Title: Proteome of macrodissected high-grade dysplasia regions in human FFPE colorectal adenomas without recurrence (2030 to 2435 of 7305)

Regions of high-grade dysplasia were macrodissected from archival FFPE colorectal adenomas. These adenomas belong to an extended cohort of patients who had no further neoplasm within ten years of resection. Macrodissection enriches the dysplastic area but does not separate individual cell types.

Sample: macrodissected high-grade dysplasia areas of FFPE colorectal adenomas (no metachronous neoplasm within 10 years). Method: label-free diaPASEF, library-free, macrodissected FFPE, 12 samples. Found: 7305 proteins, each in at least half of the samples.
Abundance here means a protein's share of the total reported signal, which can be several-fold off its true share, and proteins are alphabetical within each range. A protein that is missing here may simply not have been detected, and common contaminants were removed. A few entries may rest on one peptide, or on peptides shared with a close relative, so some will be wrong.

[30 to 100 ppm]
* AAAS [Q9NRG9]
* ABCF3 [Q9NUQ8]
* ABHD12 [Q8N2K0]
* ACAA1 [P09110]
* ACAD10 [Q6JQN1]
* ACOT11 [Q8WXI4]
* ACOT13 [Q9NPJ3]
* ADAM10 [O14672]
* ADK [P55263]
* ADNP [Q9H2P0]
* AGFG1 [P52594]
* AGPS [O00116]
* AHSG [P02765]
* AIF1 [P55008]
* AKR7A3 [O95154]
* ALAD [P13716]
* ALDH1L1 [O75891]
* ALG5 [Q9Y673]
* ALG9 [Q9H6U8]
* AMACR [Q9UHK6]
* AMFR [Q9UKV5]
* AP3D1 [O14617]
* AP3M1 [Q9Y2T2]
* APOL2 [Q9BQE5]
* APPL1 [Q9UKG1]
* ARF6 [P62330]
* ARFGAP1 [Q8N6T3]
* ARHGAP17 [Q68EM7]
* ARHGAP26 [Q9UNA1]
* ARL2 [P36404]
* ARMC1 [Q9NVT9]
* ARMCX3 [Q9UH62]
* ASB15 [Q8WXK1]
* ASRGL1 [Q7L266]
* ATP2B4 [P23634]
* BCAS1 [O75363]
* BCS1L [Q9Y276]
* BOP1 [Q14137]
* BPGM [P07738]
* BTF3L4 [Q96K17]
* C8orf82 [Q6P1X6]
* CAB39 [Q9Y376]
* CAMK2D [Q13557]
* CARS1 [P49589]
* CBFB [Q13951]
* CCDC47 [Q96A33]
* CCDC50 [Q8IVM0]
* CCDC6 [Q16204]
* CD46 [P15529]
* CD74 [P04233]
* CDC73 [Q6P1J9]
* CDIPT [O14735]
* CDK5RAP3 [Q96JB5]
* CDKAL1 [Q5VV42]
* CDV3 [Q9UKY7]
* CEACAM7 [Q14002]
* CES1 [P23141]
* CHERP [Q8IWX8]
* CIAPIN1 [Q6FI81]
* CIB1 [Q99828]
* CLEC3B [P05452]
* CNOT3 [O75175]
* COG1 [Q8WTW3]
* COG6 [Q9Y2V7]
* COPS4 [Q9BT78]
* COPZ1 [P61923]
* CP [P00450]
* CPD [O75976]
* CRAT [P43155]
* CSDE1 [O75534]
* CSTF1 [Q05048]
* CYB5R1 [Q9UHQ9]
* CYP27A1 [Q02318]
* DBR1 [Q9UK59]
* DCTN3 [O75935]
* DDX18 [Q9NVP1]
* DDX19A [Q9NUU7]
* DDX23 [Q9BUQ8]
* DDX47 [Q9H0S4]
* DENR [O43583]
* DFFA [O00273]
* DHCR7 [Q9UBM7]
* DHRS1 [Q96LJ7]
* DHRS4 [Q9BTZ2]
* DHX30 [Q7L2E3]
* DIS3 [Q9Y2L1]
* DLAT [P10515]
* DPM1 [O60762]
* DPP7 [Q9UHL4]
* DYNLL1 [P63167]
* EARS2 [Q5JPH6]
* EEA1 [Q15075]
* EFEMP2 [O95967]
* EHMT1 [Q9H9B1]
* EIF2B4 [Q9UI10]
* EIF3M [Q7L2H7]
* ELOB [Q15370]
* EML3 [Q32P44]
* EPB41 [P11171]
* EPB41L1 [Q9H4G0]
* ESYT2 [A0FGR8]
* ETFDH [Q16134]
* EXOC1 [Q9NV70]
* EXOC4 [Q96A65]
* EXOSC10 [Q01780]
* FAM234A [Q9H0X4]
* FAM91A1 [Q658Y4]
* FBXO22 [Q8NEZ5]
* FEN1 [P39748]
* FKBP15 [Q5T1M5]
* FMNL1 [O95466]
* FNTA [P49354]
* FUS [P35637]
* GADD45GIP1 [Q8TAE8]
* GALNT1 [Q10472]
* GALNT2 [Q10471]
* GAPVD1 [Q14C86]
* GATAD2A [Q86YP4]
* GATD3 [P0DPI2]
* GBA1 [P04062]
* GIGYF2 [Q6Y7W6]
* GIPC1 [O14908]
* GIT1 [Q9Y2X7]
* GLA [P06280]
* GLG1 [Q92896]
* GMFB [P60983]
* GNAI1 [P63096]
* GOLGB1 [Q14789]
* GPHN [Q9NQX3]
* GTF2F2 [P13984]
* H1-10 [Q92522]
* HARS2 [P49590]
* HAX1 [O00165]
* HBG2 [P69892]
* HDGFL2 [Q7Z4V5]
* HEPH [Q9BQS7]
* HGS [O14964]
* HINT1 [P49773]
* HINT3 [Q9NQE9]
* HMGB3 [O15347]
* HMOX2 [P30519]
* HPCAL1 [P37235]
* HSF1 [Q00613]
* HTATSF1 [O43719]
* HTRA2 [O43464]
* IFIT3 [O14879]
* IGBP1 [P78318]
* IGHV6-1 [A0A0B4J1U7]
* IGKV1-5 [P01602]
* IL16 [Q14005]
* ILKAP [Q9H0C8]
* ILVBL [A1L0T0]
* INPP5B [P32019]
* IPO9 [Q96P70]
* IRS2 [Q9Y4H2]
* ITGA5 [P08648]
* ITIH1 [P19827]
* ITLN1 [Q8WWA0]
* KIAA0753 [Q2KHM9]
* KIAA2013 [Q8IYS2]
* KNG1 [P01042]
* KPNA3 [O00505]
* KRR1 [Q13601]
* LACTB2 [Q53H82]
* LAMTOR3 [Q9UHA4]
* LEFTY1 [O75610]
* LEO1 [Q8WVC0]
* LHPP [Q9H008]
* LMCD1 [Q9NZU5]
* LPCAT2 [Q7L5N7]
* LRPAP1 [P30533]
* LSM8 [O95777]
* LTBP1 [Q14766]
* LTBP2 [Q14767]
* LTBP4 [Q8N2S1]
* LTC4S [Q16873]
* MACROD1 [Q9BQ69]
* MAP2K6 [P52564]
* MCAM [P43121]
* MCAT [Q8IVS2]
* ME1 [P48163]
* MEP1A [Q16819]
* MFSD10 [Q14728]
* MIA3 [Q5JRA6]
* MISP3 [Q96FF7]
* MNDA [P41218]
* MOB1A [Q9H8S9]
* MON2 [Q7Z3U7]
* MPG [P29372]
* MRE11 [P49959]
* MROH1 [Q8NDA8]
* MRPL22 [Q9NWU5]
* MRPL23 [Q16540]
* MRPL41 [Q8IXM3]
* MRPL49 [Q13405]
* MRPL9 [Q9BYD2]
* MRPS18B [Q9Y676]
* MRPS25 [P82663]
* MRPS7 [Q9Y2R9]
* MT-CYB [P00156]
* MTAP [Q13126]
* MTHFD1L [Q6UB35]
* MUC12 [Q9UKN1]
* MYD88 [Q99836]
* MYEF2 [Q9P2K5]
* MYLK [Q15746]
* MYO1A [Q9UBC5]
* MYO1E [Q12965]
* MYO9B [Q13459]
* NAAA [Q02083]
* NACC1 [Q96RE7]
* NADK2 [Q4G0N4]
* NADSYN1 [Q6IA69]
* NAGA [P17050]
* NAPG [Q99747]
* NCBP1 [Q09161]
* NCKAP1 [Q9Y2A7]
* NDUFA4 [O00483]
* NDUFA8 [P51970]
* NDUFB5 [O43674]
* NDUFB6 [O95139]
* NEK9 [Q8TD19]
* NENF [Q9UMX5]
* NFKB2 [Q00653]
* NHSL3 [Q9P206]
* NOB1 [Q9ULX3]
* NOC4L [Q9BVI4]
* NOX1 [Q9Y5S8]
* NPEPL1 [Q8NDH3]
* NSUN7 [Q8NE18]
* NUBP1 [P53384]
* NUDCD1 [Q96RS6]
* NUP133 [Q8WUM0]
* NUP155 [O75694]
* NUP214 [P35658]
* NUP54 [Q7Z3B4]
* NUP62 [P37198]
* NUP85 [Q9BW27]
* OCIAD1 [Q9NX40]
* OCIAD2 [Q56VL3]
* OGA [O60502]
* OS9 [Q13438]
* OSTF1 [Q92882]
* PAIP1 [Q9H074]
* PAK1IP1 [Q9NWT1]
* PAK2 [Q13177]
* PCTP [Q9UKL6]
* PDE12 [Q6L8Q7]
* PDHX [O00330]
* PDK3 [Q15120]
* PDLIM3 [Q53GG5]
* PDPR [Q8NCN5]
* PDS5B [Q9NTI5]
* PDXP [Q96GD0]
* PEX5 [P50542]
* PFDN1 [O60925]
* PFDN6 [O15212]
* PIP4K2A [P48426]
* PITPNB [P48739]
* PKP4 [Q99569]
* PLCB3 [Q01970]
* PLCH1 [Q4KWH8]
* PNN [Q9H307]
* POFUT1 [Q9H488]
* POLR1D [P0DPB6]
* PPAN [Q9NQ55]
* PPIE [Q9UNP9]
* PPIL4 [Q8WUA2]
* PPM1A [P35813]
* PPM1B [O75688]
* PPME1 [Q9Y570]
* PPP1R12C [Q9BZL4]
* PPP2R5D [Q14738]
* PPP6R2 [O75170]
* PPP6R3 [Q5H9R7]
* PRPF3 [O43395]
* PRPS2 [P11908]
* PRRC2C [Q9Y520]
* PSMB10 [P40306]
* PSMB3 [P49720]
* PSMD12 [O00232]
* PSME3 [P61289]
* PSME4 [Q14997]
* PTER [Q96BW5]
* PTGFRN [Q9P2B2]
* PTGR3 [Q8N4Q0]
* PTK2 [Q05397]
* PTMS [P20962]
* PTRH1 [Q86Y79]
* PYCR2 [Q96C36]
* PYCR3 [Q53H96]
* PYGL [P06737]
* QNG1 [Q5T6V5]
* QSOX1 [O00391]
* RAB11FIP1 [Q6WKZ4]
* RAB18 [Q9NP72]
* RAB35 [Q15286]
* RAB3D [O95716]
* RAB4A [P20338]
* RAD21 [O60216]
* RAD50 [Q92878]
* RALGAPA2 [Q2PPJ7]
* RALGAPB [Q86X10]
* RANBP3 [Q9H6Z4]
* RAP1B [P61224]
* RBBP9 [O75884]
* RBM15 [Q96T37]
* REXO2 [Q9Y3B8]
* RFC3 [P40938]
* RFT1 [Q96AA3]
* RHOT1 [Q8IXI2]
* RIOX1 [Q9H6W3]
* RNPS1 [Q15287]
* RPIA [P49247]
* RPL26 [P61254]
* RPS6KA4 [O75676]
* RRP1 [P56182]
* RSU1 [Q15404]
* RUSF1 [Q96GQ5]
* S100A13 [Q99584]
* SARS2 [Q9NP81]
* SART1 [O43290]
* SCAMP3 [O14828]
* SEC24B [O95487]
* SEC24D [O94855]
* SEC61A1 [P61619]
* SFT2D3 [Q587I9]
* SGSH [P51688]
* SH3PXD2B [A1X283]
* SHTN1 [A0MZ66]
* SLAIN2 [Q9P270]
* SLC25A20 [O43772]
* SLC25A6 [P12236]
* SLC27A4 [Q6P1M0]
* SMIM20 [Q8N5G0]
* SNTB2 [Q13425]
* SNX27 [Q96L92]
* SNX9 [Q9Y5X1]
* SPINT2 [O43291]
* SRSF10 [O75494]
* SSH3 [Q8TE77]
* SSU72 [Q9NP77]
* STAB1 [Q9NY15]
* STAMBP [O95630]
* STAT3 [P40763]
* STK39 [Q9UEW8]
* STMN2 [Q93045]
* STX12 [Q86Y82]
* STX8 [Q9UNK0]
* STXBP2 [Q15833]
* SUPT16H [Q9Y5B9]
* SUPT6H [Q7KZ85]
* SUPV3L1 [Q8IYB8]
* SYAP1 [Q96A49]
* SZRD1 [Q7Z422]
* TAMM41 [Q96BW9]
* TBC1D4 [O60343]
* TBC1D5 [Q92609]
* TBCD [Q9BTW9]
* TBRG4 [Q969Z0]
* TBXAS1 [P24557]
* TCOF1 [Q13428]
* TFB1M [Q8WVM0]
* THRAP3 [Q9Y2W1]
* TIGAR [Q9NQ88]
* TIMM10 [P62072]
* TIMM8B [Q9Y5J9]
* TJP1 [Q07157]
* TMCO1 [Q9UM00]
* TMED5 [Q9Y3A6]
* TMEM176B [Q3YBM2]
* TMEM245 [Q9H330]
* TMEM87A [Q8NBN3]
* TMX3 [Q96JJ7]
* TNS1 [Q9HBL0]
* TP53BP1 [Q12888]
* TRIM2 [Q9C040]
* TRIP10 [Q15642]
* TRIP12 [Q14669]
* TRMT10C [Q7L0Y3]
* TSFM [P43897]
* TTC1 [Q99614]
* TTN [Q8WZ42]
* UBXN6 [Q9BZV1]
* UFM1 [P61960]
* UNC119B [A6NIH7]
* UNC45A [Q9H3U1]
* UQCC2 [Q9BRT2]
* URI1 [O94763]
* USP15 [Q9Y4E8]
* USP39 [Q53GS9]
* UTP20 [O75691]
* VAPA [Q9P0L0]
* VAPB [O95292]
* VILL [O15195]
* VMA21 [Q3ZAQ7]
* VPS52 [Q8N1B4]
* WDFY1 [Q8IWB7]
* WDR18 [Q9BV38]
* WDR36 [Q8NI36]
* WFS1 [O76024]
* WNK1 [Q9H4A3]
* YLPM1 [P49750]
* ZMPSTE24 [O75844]
* ZNRD2 [O60232]
* ZNRF2 [Q8NHG8]